Uncharacterized protein (LOC425607) in Gallus gallus

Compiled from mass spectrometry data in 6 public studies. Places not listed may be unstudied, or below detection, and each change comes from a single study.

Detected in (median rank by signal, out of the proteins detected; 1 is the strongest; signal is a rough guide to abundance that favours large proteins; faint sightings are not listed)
  embryonic fibroblasts | #750 of 2300 (1 study)
  chondrogenic micromass culture | #1500 of 5900 (1 study)
  midbrain | #2000 of 5800 (1 study)
  bursa of Fabricius (Gallus gallus with Reticuloendotheliosis virus) | #2300 of 5600 (1 study)
  liver | #3600 of 5300 (1 study)

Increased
  day 15 vs day 1 of chondrogenic culture — chondrogenic micromass cultures from chicken embryonic limb bud chondroprogenitor cells — 4.8× (n=3)
  day 6 vs day 1 of chondrogenic culture — chondrogenic micromass cultures from chicken embryonic limb bud chondroprogenitor cells — 3.1× (n=3)

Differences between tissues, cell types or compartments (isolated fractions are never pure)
  migrasomes (collagen) vs cell body — Gallus gallus embryo cells — 2.7× higher (n=3)